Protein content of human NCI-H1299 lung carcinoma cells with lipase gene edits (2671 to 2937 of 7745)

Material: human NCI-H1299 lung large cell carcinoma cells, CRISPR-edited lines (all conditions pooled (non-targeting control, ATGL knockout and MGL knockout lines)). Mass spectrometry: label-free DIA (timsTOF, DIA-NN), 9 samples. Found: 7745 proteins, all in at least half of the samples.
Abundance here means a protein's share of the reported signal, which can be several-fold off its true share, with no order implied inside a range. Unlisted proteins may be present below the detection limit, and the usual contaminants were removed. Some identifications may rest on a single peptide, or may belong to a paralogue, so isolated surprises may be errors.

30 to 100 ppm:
sn-1-specific diacylglycerol lipase ABHD11 (ABHD11); Abl interactor 1 (ABI1); Activator of basal transcription 1 (ABT1); Actin-related protein 10 (ACTR10); Disintegrin and metalloproteinase domain-containing protein 10 (ADAM10); Actin filament-associated protein 1 (AFAP1); ATPase family gene 2 protein homolog B (AFG2B); Protein ELYS (AHCTF1); RAC-beta serine/threonine-protein kinase (AKT2); Anaphase-promoting complex subunit 1 (ANAPC1); DCC-interacting protein 13-alpha (APPL1); ADP-ribosylation factor GTPase-activating protein 2 (ARFGAP2); Arfaptin-1 (ARFIP1); AT-rich interactive domain-containing protein 1A (ARID1A); AT-rich interactive domain-containing protein 2 (ARID2); Armadillo repeat-containing protein 6 (ARMC6); Activating signal cointegrator 1 complex subunit 3 (ASCC3); ASNSD1 upstream open reading frame protein (ASDURF); Cysteine protease ATG4B (ATG4B); Plasma membrane calcium-transporting ATPase 1 (ATP2B1); ATP synthase mitochondrial F1 complex assembly factor 2 (ATPAF2); Aurora kinase B (AURKB); Apoptosis regulator BAX (BAX); Breast cancer anti-estrogen resistance protein 1 (BCAR1); Bridging integrator 3 (BIN3); Baculoviral IAP repeat-containing protein 5 (BIRC5).
Bromodomain-containing protein 4 (BRD4); Nuclear nucleic acid-binding protein C1D (C1D); Splicing factor C9orf78 (C9orf78); Calcium/calmodulin-dependent protein kinase type II subunit gamma (CAMK2G); Catalase (CAT); Coiled-coil and C2 domain-containing protein 1A (CC2D1A); Coiled-coil domain-containing protein 137 (CCDC137); Copper chaperone for superoxide dismutase (CCS); CD320 antigen (CD320); Cell division cycle protein 23 homolog (CDC23); Cell division cycle protein 27 homolog (CDC27); Cyclic GMP-AMP synthase (CGAS); Chromatin assembly factor 1 subunit B (CHAF1B); Charged multivesicular body protein 4a (CHMP4A); CLIP-associating protein 1 (CLASP1); CLIP-associating protein 2 (CLASP2); Polyribonucleotide 5'-hydroxyl-kinase Clp1 (CLP1); N-acylneuraminate cytidylyltransferase (CMAS); COX assembly mitochondrial protein 2 homolog (CMC2); Cytochrome c oxidase assembly factor 7 (COA7); Conserved oligomeric Golgi complex subunit 6 (COG6); COMM domain-containing protein 3 (COMMD3); Heme A synthase COX15 (COX15); Crooked neck-like protein 1 (CRNKL1); RNA polymerase-associated protein CTR9 homolog (CTR9); Protein CUSTOS (CUSTOS).
Pre-mRNA-splicing factor CWC22 homolog (CWC22); DET1- and DDB1-associated protein 1 (DDA1); Probable ATP-dependent RNA helicase DDX20 (DDX20); C-myc promoter-binding protein (DENND4A); Delta(24)-sterol reductase (DHCR24); Pre-mRNA-splicing factor ATP-dependent RNA helicase PRP16 (DHX38); Endoribonuclease Dicer (DICER1); Death-inducer obliterator 1 (DIDO1); DNA methyltransferase 1-associated protein 1 (DMAP1); DnaJ homolog subfamily B member 4 (DNAJB4); DnaJ homolog subfamily C member 13 (DNAJC13); Diphthine methyl ester synthase (DPH5); Dolichol-phosphate mannosyltransferase subunit 3 (DPM3); Protein ecdysoneless homolog (ECD); Histone-lysine N-methyltransferase EHMT2 (EHMT2); Protein enabled homolog (ENAH); ELKS/Rab6-interacting/CAST family member 1 (ERC1); ERI1 exoribonuclease 3 (ERI3); Exocyst complex component 4 (EXOC4); Protein NOXP20 (FAM114A1); Protein FAM114A2 (FAM114A2); Protein FAM91A1 (FAM91A1); Ferrochelatase, mitochondrial (FECH); Fibroblast growth factor 2 (FGF2); Four and a half LIM domains protein 1 (FHL1); Peptidyl-prolyl cis-trans isomerase FKBP9 (FKBP9).
Protein farnesyltransferase/geranylgeranyltransferase type-1 subunit alpha (FNTA); Fos-related antigen 1 (FOSL1); Transcriptional repressor p66-beta (GATAD2B); Glutamine amidotransferase-like class 1 domain-containing protein 3, mitochondrial (GATD3); Intron Large complex component GCFC2 (GCFC2); Glutamate--cysteine ligase catalytic subunit (GCLC); PDZ domain-containing protein GIPC1 (GIPC1); Alpha-galactosidase A (GLA); GDP-mannose 4,6 dehydratase (GMDS); Geminin (GMNN); Mannose-1-phosphate guanylyltransferase regulatory subunit alpha (GMPPA); Guanine nucleotide-binding protein G(q) subunit alpha (GNAQ); Gephyrin (GPHN); Transcription initiation factor IIA subunit 2 (GTF2A2); Transcription initiation factor IIB (GTF2B); General transcription factor IIF subunit 2 (GTF2F2); GTP-binding protein 10 (GTPBP10); E3 ubiquitin-protein ligase HECTD1 (HECTD1); Homeobox protein Hox-B4 (HOXB4); 3-keto-steroid reductase/17-beta-hydroxysteroid dehydrogenase 7 (HSD17B7); Heat shock factor protein 1 (HSF1); Heat shock 70 kDa protein 13 (HSPA13); 17S U2 SnRNP complex component HTATSF1 (HTATSF1); Interferon-induced 35 kDa protein (IFI35); Intraflagellar transport protein 25 homolog (IFT25); NF-kappa-B essential modulator (IKBKG).
Scaffold protein ILK (ILK); U3 small nucleolar ribonucleoprotein protein IMP3 (IMP3); Importin-11 (IPO11); Iron-sulfur cluster assembly 2 homolog, mitochondrial (ISCA2); Integrin alpha-5 (ITGA5); Intersectin-2 (ITSN2); Lysine-specific demethylase 3B (KDM3B); Kinesin-like protein KIF22 (KIF22); DNA/RNA-binding protein KIN17 (KIN); Ragulator complex protein LAMTOR2 (LAMTOR2); RNA polymerase-associated protein LEO1 (LEO1); Lipopolysaccharide-responsive and beige-like anchor protein (LRBA); Protein LSM12 (LSM12); E3 ubiquitin-protein ligase listerin (LTN1); Protein LTV1 homolog (LTV1); Protein MAK16 homolog (MAK16); Alpha-mannosidase 2 (MAN2A1); Mesencephalic astrocyte-derived neurotrophic factor (MANF); Mitogen-activated protein kinase 14 (MAPK14); Malonyl-CoA-acyl carrier protein transacylase, mitochondrial (MCAT); Chromatin modification-related protein MEAF6 (MEAF6); Mediator of RNA polymerase II transcription subunit 18 (MED18); Microfibrillar-associated protein 1 (MFAP1); E3 ubiquitin-protein ligase makorin-2 (MKRN2); Methylmalonyl-CoA mutase, mitochondrial (MMUT); Mortality factor 4-like protein 1 (MORF4L1).
Helicase MOV-10 (MOV10); Mannose-P-dolichol utilization defect 1 protein (MPDU1); Large ribosomal subunit protein uL14m (MRPL14); Large ribosomal subunit protein bL20m (MRPL20); Large ribosomal subunit protein uL4m (MRPL4); Large ribosomal subunit protein mL66 (MRPS18A); Small ribosomal subunit protein mS40 (MRPS18B); Mitochondrial peptide methionine sulfoxide reductase (MSRA); ATP synthase F(0) complex subunit 8 (MT-ATP8); Cytochrome c oxidase subunit 1 (MT-CO1); Mitochondrial carrier homolog 1 (MTCH1); Translation initiation factor IF-2, mitochondrial (MTIF2); Serine/threonine-protein kinase mTOR (MTOR); Unconventional myosin-VI (MYO6); Nucleus accumbens-associated protein 1 (NACC1); Nucleosome assembly protein 1-like 5 (NAP1L5); NADH dehydrogenase [ubiquinone] 1 alpha subcomplex subunit 12 (NDUFA12); NADH dehydrogenase [ubiquinone] 1 beta subcomplex subunit 5, mitochondrial (NDUFB5); Ribosome quality control complex subunit NEMF (NEMF); Sialidase-1 (NEU1); Polynucleotide 5'-hydroxyl-kinase NOL9 (NOL9); Nuclear respiratory factor 1 (NRF1); Cancer-related nucleoside-triphosphatase (NTPCR); Cytosolic Fe-S cluster assembly factor NUBP2 (NUBP2); Diphosphoinositol polyphosphate phosphohydrolase 3-beta (NUDT11); Nuclear pore glycoprotein p62 (NUP62).
Nucleolar and spindle-associated protein 1 (NUSAP1); 2'-5'-oligoadenylate synthase 3 (OAS3); Occludin (OCLN); Origin recognition complex subunit 2 (ORC2); Osteoclast-stimulating factor 1 (OSTF1); Ubiquitin thioesterase otulin (OTULIN); Poly(A)-specific ribonuclease PARN (PARN); Protein mono-ADP-ribosyltransferase PARP4 (PARP4); Poly(rC)-binding protein 3 (PCBP3); Prenylcysteine oxidase 1 (PCYOX1); Pyridoxal kinase (PDXK); Chronophin (PDXP); Astrocytic phosphoprotein PEA-15 (PEA15); Peroxisomal membrane protein PEX14 (PEX14); Glucose 1,6-bisphosphate synthase (PGM2L1); Polyhomeotic-like protein 2 (PHC2); GPI-anchor transamidase component PIGS (PIGS); 1-phosphatidylinositol 4,5-bisphosphate phosphodiesterase gamma-1 (PLCG1); Pleiotropic regulator 1 (PLRG1); Phosphomevalonate kinase (PMVK); DNA-directed RNA polymerases I, II, and III subunit RPABC3 (POLR2H); Peptidyl-prolyl cis-trans isomerase-like 4 (PPIL4); Inositol hexakisphosphate and diphosphoinositol-pentakisphosphate kinase 2 (PPIP5K2); Protein arginine N-methyltransferase 3 (PRMT3); Prostaglandin reductase 2 (PTGR2); Tyrosine-protein phosphatase non-receptor type 2 (PTPN2).
Tyrosine-protein phosphatase non-receptor type 23 (PTPN23); Transcriptional regulator protein Pur-beta (PURB); Poliovirus receptor (PVR); Partner of Y14 and mago (PYM1); Ras-related protein Rab-5B (RAB5B); Prenylated Rab acceptor protein 1 (RABAC1); Rab GTPase-activating protein 1 (RABGAP1); Rab-like protein 6 (RABL6); E3 ubiquitin-protein ligase RBX1 (RBX1); RCC1-like G exchanging factor-like protein (RCC1L); Transcription factor RelB (RELB); Riboflavin kinase (RFK); E3 ubiquitin-protein ligase RNF126 (RNF126); E3 ubiquitin-protein ligase RNF181 (RNF181); E3 ubiquitin-protein ligase RNF213 (RNF213); Probable ribosome biogenesis protein RLP24 (RSL24D1); Phosphatidylinositol-3-phosphatase SAC1 (SACM1L); Deoxynucleoside triphosphate triphosphohydrolase SAMHD1 (SAMHD1); SR-related and CTD-associated factor 4 (SCAF4); Secretory carrier-associated membrane protein 4 (SCAMP4); Syndecan-4 (SDC4); Splicing factor, suppressor of white-apricot homolog (SFSWAP); Sphingosine-1-phosphate phosphatase 1 (SGPP1); SHC-transforming protein 1 (SHC1); SH3KBP1-binding protein 1 (SHKBP1); Superkiller complex protein 8 (SKIC8).
SLAIN motif-containing protein 2 (SLAIN2); Zinc transporter 7 (SLC30A7); Sodium bicarbonate cotransporter 3 (SLC4A7); SAFB-like transcription modulator (SLTM); SWI/SNF-related matrix-associated actin-dependent regulator of chromatin subfamily D member 2 (SMARCD2); Nuclear autoantigen Sp-100 (SP100); SPATS2-like protein (SPATS2L); Protein sprouty homolog 4 (SPRY4); Serine/arginine-rich splicing factor 4 (SRSF4); Serine/threonine-protein kinase 10 (STK10); Serine/threonine-protein kinase 3 (STK3); Syntaxin-8 (STX8); SURP and G-patch domain-containing protein 2 (SUGP2); SUN domain-containing protein 1 (SUN1); ATP-dependent RNA helicase SUPV3L1, mitochondrial (SUPV3L1); Rho GTPase-activating protein SYDE1 (SYDE1); Transcription initiation factor TFIID subunit 9 (TAF9); Threonine--tRNA ligase, mitochondrial (TARS2); TBC1 domain family member 9B (TBC1D9B); Transducin beta-like protein 2 (TBL2); Tyrosyl-DNA phosphodiesterase 2 (TDP2); THO complex subunit 6 (THOC6); Mitochondrial import inner membrane translocase subunit Tim21 (TIMM21); Transmembrane emp24 domain-containing protein 4 (TMED4); Transmembrane protein 126A (TMEM126A); TOM1-like protein 2 (TOM1L2).
DNA topoisomerase 2-beta (TOP2B); Torsin-4A (TOR4A); Apoptosis-stimulating of p53 protein 2 (TP53BP2); Tripeptidyl-peptidase 2 (TPP2); TNF receptor-associated factor 2 (TRAF2); Trafficking protein particle complex subunit 2-like protein (TRAPPC2L); Translocator protein (TSPO); Gamma-tubulin complex component 2 (TUBGCP2); (E3-independent) E2 ubiquitin-conjugating enzyme (UBE2O); Ubiquitin-protein ligase E3C (UBE3C); Ubiquitin-like protein 4A (UBL4A); Ubiquitin carboxyl-terminal hydrolase 11 (USP11); Ubiquitin carboxyl-terminal hydrolase 16 (USP16); Something about silencing protein 10 (UTP3); Vacuolar protein sorting-associated protein 33A (VPS33A); VPS35 endosomal protein-sorting factor-like (VPS35L); Vacuolar protein sorting-associated protein 45 (VPS45); Vacuolar protein sorting-associated protein 51 homolog (VPS51); WASH complex subunit 3 (WASHC3); Actin nucleation-promoting factor WASL (WASL); WD repeat-containing protein 11 (WDR11); WD repeat-containing protein 55 (WDR55); tRNA (34-2'-O)-methyltransferase regulator WDR6 (WDR6); WD repeat-containing protein 75 (WDR75); Pre-mRNA-splicing regulator WTAP (WTAP); Tyrosine-protein kinase Yes (YES1).
Protein YIPF3 (YIPF3); Protein YIPF5 (YIPF5); YLP motif-containing protein 1 (YLPM1); Transcriptional repressor protein YY1 (YY1); Zinc finger CCCH domain-containing protein 11A (ZC3H11A); Zinc finger protein-like 1 (ZFPL1); Outer kinetochore KNL1 complex subunit ZWINT (ZWINT).